Title: pdhC (Acetyltransferase component of pyruvate dehydrogenase complex), Rhizobium favelukesii [W6RAC1]

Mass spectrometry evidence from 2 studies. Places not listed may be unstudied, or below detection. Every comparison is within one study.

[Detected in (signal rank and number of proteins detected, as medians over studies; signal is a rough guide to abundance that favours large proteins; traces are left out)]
• cultured cells — #240 of 3300 (1 study)

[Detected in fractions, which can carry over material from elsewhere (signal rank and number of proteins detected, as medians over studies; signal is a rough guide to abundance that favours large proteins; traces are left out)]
• cultured cells, membranes — #49 of 2800 (1 study)
• cultured cells, cytosol — #41 of 1800 (1 study)